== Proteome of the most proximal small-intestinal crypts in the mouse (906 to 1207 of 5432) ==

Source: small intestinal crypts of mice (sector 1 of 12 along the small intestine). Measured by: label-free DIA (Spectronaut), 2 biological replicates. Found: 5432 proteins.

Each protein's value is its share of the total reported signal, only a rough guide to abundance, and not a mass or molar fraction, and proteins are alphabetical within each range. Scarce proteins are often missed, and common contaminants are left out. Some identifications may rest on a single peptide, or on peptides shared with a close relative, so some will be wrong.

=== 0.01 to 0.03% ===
• Aadac Arylacetamide deacetylase
• Abracl Costars family protein ABRACL
• Acad8 Isobutyryl-CoA dehydrogenase, mitochondrial
• Acad9 Complex I assembly factor ACAD9, mitochondrial
• Acly ATP-citrate synthase
• Aco1 Cytoplasmic aconitate hydratase
• Acot13 Acyl-coenzyme A thioesterase 13
• Acp1 Low molecular weight phosphotyrosine protein phosphatase
• Acp6 Lysophosphatidic acid phosphatase type 6
• Acss1 Acetyl-coenzyme A synthetase 2-like, mitochondrial
• Actl6a Actin-like protein 6A
• Actn1 Alpha-actinin-1
• Actr1b Beta-centractin
• Afg3l2 Mitochondrial inner membrane m-AAA protease component AFG3L2
• Aftph Aftiphilin
• Aimp1 Aminoacyl tRNA synthase complex-interacting multifunctional protein 1
• Akr7a2 Aflatoxin B1 aldehyde reductase member 2
• Aldh1a1 Aldehyde dehydrogenase 1A1
• Aldh3a2 Aldehyde dehydrogenase family 3 member A2
• Alyref2 Aly/REF export factor 2
• Ap2m1 AP-2 complex subunit mu
• Arf3/Arf1 ADP-ribosylation factor 3
• Arf6 ADP-ribosylation factor 6
• Arhgap1 Rho GTPase-activating protein 1
• Arl1 ADP-ribosylation factor-like protein 1
• Arl8a ADP-ribosylation factor-like protein 8A
• Arpc2 Actin-related protein 2/3 complex subunit 2
• Atad1 Outer mitochondrial transmembrane helix translocase
• Atox1 Copper transport protein ATOX1
• Atp2b1 Plasma membrane calcium-transporting ATPase 1
• B4galnt1 Beta-1,4 N-acetylgalactosaminyltransferase 1
• Bpnt1 3'(2'),5'-bisphosphate nucleotidase 1
• Btf3 Transcription factor BTF3
• Bub3 Mitotic checkpoint protein BUB3
• Cacybp Calcyclin-binding protein
• Calml4 Calmodulin-like protein 4
• Cap1 Adenylyl cyclase-associated protein 1
• Capza2 F-actin-capping protein subunit alpha-2
• Casp1 Caspase-1
• Casp7 Caspase-7
• Cbx1 Chromobox protein homolog 1
• Ccar1 Cell division cycle and apoptosis regulator protein 1
• Cd2ap CD2-associated protein
• Cda Cytidine deaminase
• Cdc5l Cell division cycle 5-like protein
• Cdipt CDP-diacylglycerol--inositol 3-phosphatidyltransferase
• Cdv3 Protein CDV3
• Ces1 Liver carboxylesterase 1
• Ces1d Carboxylesterase 1D
• Chd1 Chromodomain-helicase-DNA-binding protein 1
• Chd4 Chromodomain-helicase-DNA-binding protein 4
• Chmp4b Charged multivesicular body protein 4b
• Cisd1 CDGSH iron-sulfur domain-containing protein 1
• Clasp2 CLIP-associating protein 2
• Clcn3 H(+)/Cl(-) exchange transporter 3
• Clint1 Clathrin interactor 1
• Cnbp CCHC-type zinc finger nucleic acid binding protein
• Copb1 Coatomer subunit beta
• Copg1 Coatomer subunit gamma-1
• Coq8a Atypical kinase COQ8A, mitochondrial
• Coro1c Coronin-1C
• Coro2a Coronin-2A
• Cox6a1 Cytochrome c oxidase subunit 6A1, mitochondrial
• Cox7a1 Cytochrome c oxidase subunit 7A1, mitochondrial
• Cpox Oxygen-dependent coproporphyrinogen-III oxidase, mitochondrial
• Cpt1a Carnitine O-palmitoyltransferase 1, liver isoform
• Cryl1 Lambda-crystallin homolog
• Cstf2 Cleavage stimulation factor subunit 2
• Ctbp2 C-terminal-binding protein 2
• Ctsa Lysosomal protective protein
• Ctsb Cathepsin B
• Ctsc Dipeptidyl peptidase 1
• Cyb5b Cytochrome b5 type B
• Cyfip1 Cytoplasmic FMR1-interacting protein 1
• Cyp2b10 Cytochrome P450 2B10
• Cyp3a13 Cytochrome P450 3A13
• Dbt Lipoamide acyltransferase component of branched-chain alpha-keto acid dehydrogenase complex, mitochondrial
• Dcps m7GpppX diphosphatase
• Ddx1 ATP-dependent RNA helicase DDX1
• Defa4 Defensin alpha 4
• Dek Protein DEK
• Dera Deoxyribose-phosphate aldolase
• Disc1 Disrupted in schizophrenia 1 homolog
• Dkc1 H/ACA ribonucleoprotein complex subunit DKC1
• Dnaja3 DnaJ homolog subfamily A member 3, mitochondrial
• Dnajb11 DnaJ homolog subfamily B member 11
• Dnajc3 DnaJ homolog subfamily C member 3
• Dnpep Aspartyl aminopeptidase
• Dpysl2 Dihydropyrimidinase-related protein 2
• Dsc2 Desmocollin-2
• Ech1 Delta(3,5)-Delta(2,4)-dienoyl-CoA isomerase, mitochondrial
• Eif1 Eukaryotic translation initiation factor 1
• Eif2a Eukaryotic translation initiation factor 2A
• Eif2s2 Eukaryotic translation initiation factor 2 subunit 2
• Eif2s3y Eukaryotic translation initiation factor 2 subunit 3, Y-linked
• Eif3e Eukaryotic translation initiation factor 3 subunit E
• Eif3i Eukaryotic translation initiation factor 3 subunit I
• Eif5 Eukaryotic translation initiation factor 5
• Epb41l3 Band 4.1-like protein 3
• Ephx2 Bifunctional epoxide hydrolase 2
• Fam136a Protein FAM136A
• Fdx1 Adrenodoxin, mitochondrial
• Fkbp1a Peptidyl-prolyl cis-trans isomerase FKBP1A
• Fmo5 Flavin-containing monooxygenase 5
• G6pdx Glucose-6-phosphate 1-dehydrogenase X
• Galnt4 Polypeptide N-acetylgalactosaminyltransferase 4
• Galnt7 N-acetylgalactosaminyltransferase 7
• Gart Trifunctional purine biosynthetic protein adenosine-3
• Gfpt1 Glutamine--fructose-6-phosphate aminotransferase [isomerizing] 1
• Gfus GDP-L-fucose synthase
• Ghrl Appetite-regulating hormone
• Gip Gastric inhibitory polypeptide
• Glod4 Glyoxalase domain-containing protein 4
• Glod5 Glyoxalase domain-containing protein 5
• Glrx3 Glutaredoxin-3
• Gls Glutaminase kidney isoform, mitochondrial
• Gmppb Mannose-1-phosphate guanylyltransferase catalytic subunit beta
• Golm1 Golgi membrane protein 1
• Gpa33 Cell surface A33 antigen
• Gpd1l Glycerol-3-phosphate dehydrogenase 1-like protein
• Grhpr Glyoxylate reductase/hydroxypyruvate reductase
• H2-D1 H-2 class I histocompatibility antigen, D-B alpha chain
• H2-K1 H-2 class I histocompatibility antigen, K-B alpha chain
• Hcfc1 Host cell factor 1
• Hdgfl2 Hepatoma-derived growth factor-related protein 2
• Hdhd3 Haloacid dehalogenase-like hydrolase domain-containing protein 3
• Hic2 Hypermethylated in cancer 2 protein
• Hmga1 High mobility group protein HMG-I/HMG-Y
• Hmgcs2 Hydroxymethylglutaryl-CoA synthase, mitochondrial
• Hnf4a Hepatocyte nuclear factor 4-alpha
• Hnrnpul1 Heterogeneous nuclear ribonucleoprotein U-like protein 1
• Hsd17b10 3-hydroxyacyl-CoA dehydrogenase type-2
• Hsd17b13 17-beta-hydroxysteroid dehydrogenase 13
• Igkc Immunoglobulin kappa constant
• Igkv6-17 Immunoglobulin kappa chain variable 6-17
• Ilf3 Interleukin enhancer-binding factor 3
• Impdh1 Inosine-5'-monophosphate dehydrogenase 1
• Inf2 Inverted formin-2
• Iqgap1 Ras GTPase-activating-like protein IQGAP1
• Isyna1 Inositol-3-phosphate synthase 1
• Itgb4 Integrin beta-4
• Ivd Isovaleryl-CoA dehydrogenase, mitochondrial
• Jpt1 Jupiter microtubule associated homolog 1
• Jpt2 Jupiter microtubule associated homolog 2
• Khdrbs1 KH domain-containing, RNA-binding, signal transduction-associated protein 1
• Khk Ketohexokinase
• Larp1 La-related protein 1
• Lclat1 Lysocardiolipin acyltransferase 1
• Lcp1 Plastin-2
• Lctl Lactase-like protein
• Lgals3bp Galectin-3-binding protein
• Lin7c Protein lin-7 homolog C
• Lsm2 U6 snRNA-associated Sm-like protein LSm2
• Lsm3 U6 snRNA-associated Sm-like protein LSm3
• Magt1 Dolichyl-diphosphooligosaccharide--protein glycosyltransferase subunit MAGT1
• Mapk13 Mitogen-activated protein kinase 13
• Mapre1 Microtubule-associated protein RP/EB family member 1
• Marf1 Meiosis regulator and mRNA stability factor 1
• Mat2a S-adenosylmethionine synthase isoform type-2
• Mat2b Methionine adenosyltransferase 2 subunit beta
• Matr3 Matrin-3
• Mbnl1 Muscleblind-like protein 1
• Mccc2 Methylcrotonoyl-CoA carboxylase beta chain, mitochondrial
• Mcm6 DNA replication licensing factor MCM6
• Mcm7 DNA replication licensing factor MCM7
• Mep1b Meprin A subunit beta
• Mpdu1 Mannose-P-dolichol utilization defect 1 protein
• Mrpl13 Large ribosomal subunit protein uL13m
• Mrpl19 Large ribosomal subunit protein bL19m
• Mrpl21 Large ribosomal subunit protein bL21m
• Mrpl37 Large ribosomal subunit protein mL37
• Mrpl45 Large ribosomal subunit protein mL45
• Mrps23 Small ribosomal subunit protein mS23
• Mrps34 Small ribosomal subunit protein mS34
• Msra Mitochondrial peptide methionine sulfoxide reductase
• Mta2 Metastasis-associated protein MTA2
• Mthfd1l Monofunctional C1-tetrahydrofolate synthase, mitochondrial
• Nadk2 NAD kinase 2, mitochondrial
• Naga Alpha-N-acetylgalactosaminidase
• Ncln BOS complex subunit NCLN
• Ndufb5 NADH dehydrogenase [ubiquinone] 1 beta subcomplex subunit 5, mitochondrial
• Ndufb6 NADH dehydrogenase [ubiquinone] 1 beta subcomplex subunit 6
• Nipsnap1 Protein NipSnap homolog 1
• Nmt1 Glycylpeptide N-tetradecanoyltransferase 1
• Nop58 Nucleolar protein 58
• Npepps Puromycin-sensitive aminopeptidase
• Nsf Vesicle-fusing ATPase
• Nsfl1c NSFL1 cofactor p47
• Nudc Nuclear migration protein nudC
• Nup50 Nuclear pore complex protein Nup50
• Ociad1 OCIA domain-containing protein 1
• Odr4 Protein odr-4 homolog
• Ola1 Obg-like ATPase 1
• Opa1 Dynamin-like GTPase OPA1, mitochondrial
• Oxsr1 Serine/threonine-protein kinase OSR1
• P01631 Ig kappa chain V-II region 26-10
• Pafah1b3 Platelet-activating factor acetylhydrolase IB subunit alpha1
• Pbld1 Phenazine biosynthesis-like domain-containing protein 1
• Pcbd1 Pterin-4-alpha-carbinolamine dehydratase
• Pdxk Pyridoxal kinase
• Pepd Xaa-Pro dipeptidase
• Pfas Phosphoribosylformylglycinamidine synthase
• Pgm2 Phosphopentomutase
• Pitrm1 Presequence protease, mitochondrial
• Pnliprp2 Pancreatic lipase-related protein 2
• Pnpt1 Polyribonucleotide nucleotidyltransferase 1, mitochondrial
• Ppa2 Inorganic pyrophosphatase 2, mitochondrial
• Ppid Peptidyl-prolyl cis-trans isomerase D
• Ppif Peptidyl-prolyl cis-trans isomerase F, mitochondrial
• Ppp1cc Serine/threonine-protein phosphatase PP1-gamma catalytic subunit
• Ppp1r1b Protein phosphatase 1 regulatory subunit 1B
• Ppp1r7 Protein phosphatase 1 regulatory subunit 7
• Prap1 Proline-rich acidic protein 1
• Preb Guanine nucleotide-exchange factor SEC12
• Prmt1 Protein arginine N-methyltransferase 1
• Prpf38b Pre-mRNA-splicing factor 38B
• Psma1 Proteasome subunit alpha type-1
• Psmb7 Proteasome subunit beta type-7
• Psmb8 Proteasome subunit beta type-8
• Psmc1 26S proteasome regulatory subunit 4
• Psmc3 26S proteasome regulatory subunit 6A
• Psmc6 26S proteasome regulatory subunit 10B
• Psmd1 26S proteasome non-ATPase regulatory subunit 1
• Psmd13 26S proteasome non-ATPase regulatory subunit 13
• Psmd14 26S proteasome non-ATPase regulatory subunit 14
• Psmd3 26S proteasome non-ATPase regulatory subunit 3
• Psmd4 26S proteasome non-ATPase regulatory subunit 4
• Ptcd3 Small ribosomal subunit protein mS39
• Ptrh2 Peptidyl-tRNA hydrolase 2, mitochondrial
• Pura Transcriptional activator protein Pur-alpha
• Purb Transcriptional regulator protein Pur-beta
• Q91V76 Ester hydrolase C11orf54 homolog
• Qdpr Dihydropteridine reductase
• Rab14 Ras-related protein Rab-14
• Rab25 Ras-related protein Rab-25
• Rab3d Ras-related protein Rab-3D
• Rab5a Ras-related protein Rab-5A
• Rad23b UV excision repair protein RAD23 homolog B
• Rangap1 Ran GTPase-activating protein 1
• Reep6 Receptor expression-enhancing protein 6
• Reg1 Lithostathine-1
• Reg4 Regenerating islet-derived protein 4
• Rnps1 RNA-binding protein with serine-rich domain 1
• Rps5 Small ribosomal subunit protein uS7
• Samm50 Sorting and assembly machinery component 50 homolog
• Sap18 Histone deacetylase complex subunit SAP18
• Scin Scinderin
• Sec11a Signal peptidase complex catalytic subunit SEC11A
• Sec23a Protein transport protein Sec23A
• Sec23b Protein transport protein Sec23B
• Sec31a Protein transport protein Sec31A
• Serbp1 SERPINE1 mRNA-binding protein 1
• Serhl Serine hydrolase-like protein
• Sf3a1 Splicing factor 3A subunit 1
• Sfn 14-3-3 protein sigma
• Sfxn1 Sideroflexin-1
• Sfxn3 Sideroflexin-3
• Slc27a4 Long-chain fatty acid transport protein 4
• Slc5a4a Solute carrier family 5 member 4A
• Smarca5 SWI/SNF-related matrix-associated actin-dependent regulator of chromatin subfamily A member 5
• Snrnp40 U5 small nuclear ribonucleoprotein 40 kDa protein
• Snrpa1 U2 small nuclear ribonucleoprotein A'
• Snw1 SNW domain-containing protein 1
• Snx5 Sorting nexin-5
• Sod2 Superoxide dismutase [Mn], mitochondrial
• Spcs1 Signal peptidase complex subunit 1
• Spink4 Serine protease inhibitor Kazal-type 4
• Sqor Sulfide:quinone oxidoreductase, mitochondrial
• Srm Spermidine synthase
• Srrt Serrate RNA effector molecule homolog
• Srsf6 Serine/arginine-rich splicing factor 6
• St14 Suppressor of tumorigenicity 14 protein homolog
• St3gal4 CMP-N-acetylneuraminate-beta-galactosamide-alpha-2,3-sialyltransferase 4
• Stard10 START domain-containing protein 10
• Stx12 Syntaxin-12
• Sugt1 Protein SGT1 homolog
• Sult1b1 Sulfotransferase 1B1
• Supt16h FACT complex subunit SPT16
• Tbca Tubulin-specific chaperone A
• Tf Serotransferrin
• Tfrc Transferrin receptor protein 1
• Timm44 Mitochondrial import inner membrane translocase subunit TIM44
• Timm50 Mitochondrial import inner membrane translocase subunit TIM50
• Timm8b Mitochondrial import inner membrane translocase subunit Tim8 B
• Tjp2 Tight junction protein 2
• Tlr13 Toll-like receptor 13
• Tm9sf2 Transmembrane 9 superfamily member 2
• Tmed4 Transmembrane emp24 domain-containing protein 4
• Tpr Nucleoprotein TPR
• Tra2b Transformer-2 protein homolog beta
• Ube2i SUMO-conjugating enzyme UBC9
• Ube2k Ubiquitin-conjugating enzyme E2 K
• Ube2l3 Ubiquitin-conjugating enzyme E2 L3
• Ube2m NEDD8-conjugating enzyme Ubc12
• Uggt1 UDP-glucose:glycoprotein glucosyltransferase 1
• Usp10 Ubiquitin carboxyl-terminal hydrolase 10
• Vcl Vinculin
• Vps26a Vacuolar protein sorting-associated protein 26A
• Vps35 Vacuolar protein sorting-associated protein 35
• Vta1 Vacuolar protein sorting-associated protein VTA1 homolog
• Xdh Xanthine dehydrogenase/oxidase
• Ybx3 Y-box-binding protein 3